GCLC (Glutamate--cysteine ligase) in Bos taurus

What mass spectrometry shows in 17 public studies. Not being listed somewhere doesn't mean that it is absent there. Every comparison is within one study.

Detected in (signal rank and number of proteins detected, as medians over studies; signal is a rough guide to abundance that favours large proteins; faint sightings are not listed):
• cumulus cells [rank 170 of 2100 (1 study)]
• oocytes [rank 120 of 700 (2 studies, 110 to 120)]
• submandibular gland [rank 290 of 3100 (1 study)]
• embryo [rank 230 of 1700 (1 study)]
• MDBK cells [rank 390 of 3100 (1 study)]
• MDBK cells (Bos taurus with Caprine alphaherpesvirus 1) [rank 420 of 3100 (1 study)]
• kidney [rank 710 of 5200 (1 study)]
• 8-12 cell embryo [rank 460 of 1600 (1 study)]
• 4-6 cell embryo [rank 460 of 1600 (1 study)]
• peripheral blood lymphocytes [rank 760 of 1900 (1 study)]
• arcuate nucleus [rank 1300 of 4300 (1 study)]
• anterior pituitary [rank 1300 of 3800 (1 study)]
• corpus luteum [rank 980 of 1700 (1 study)]
• granulosa cells [rank 1500 of 4100 (1 study)]
• blastocyst [rank 1100 of 2200 (2 studies, 1100 to 1200)]
• myoblasts [rank 1800 of 4800 (1 study)]
• testis [rank 2000 of 4400 (1 study)]

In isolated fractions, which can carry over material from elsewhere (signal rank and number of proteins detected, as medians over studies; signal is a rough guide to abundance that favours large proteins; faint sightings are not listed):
• lens cortex, soluble fraction [rank 100 of 710 (1 study)]
• lens cortex, insoluble fraction [rank 140 of 1200 (1 study)]

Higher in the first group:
• pregnancy month >7 vs month 1-2, in corpus luteum of German Fleckvieh dairy cows: 1.9× (n=8)

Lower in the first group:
• conventional differentiation medium vs undifferentiated myoblasts in myoblast medium, in primary bovine myoblast lines derived from skeletal muscle and expanded in culture: 2.1× (n=2)